ARMT1, Sugar phosphate phosphatase in Gallus gallus

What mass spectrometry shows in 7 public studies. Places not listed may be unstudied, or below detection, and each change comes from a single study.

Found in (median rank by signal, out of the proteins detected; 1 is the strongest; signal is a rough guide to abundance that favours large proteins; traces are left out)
bursa of Fabricius (Gallus gallus with Reticuloendotheliosis virus) — no. 720 of 5600 (1 study)
breast muscle — no. 570 of 1300 (1 study)
liver — no. 1200 of 5300 (1 study)
DT40 cells — no. 1700 of 4100 (1 study)
midbrain — no. 3000 of 5800 (1 study)
chondrogenic micromass culture — no. 3400 of 5900 (1 study)
brain — no. 4300 of 6300 (1 study)

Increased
chondrogenic micromass cultures from chicken embryonic limb bud chondroprogenitor cells; day 15 vs day 1 of chondrogenic culture: 2.4-fold (n=3)
chondrogenic micromass cultures from chicken embryonic limb bud chondroprogenitor cells; day 6 vs day 1 of chondrogenic culture: 1.7-fold (n=3)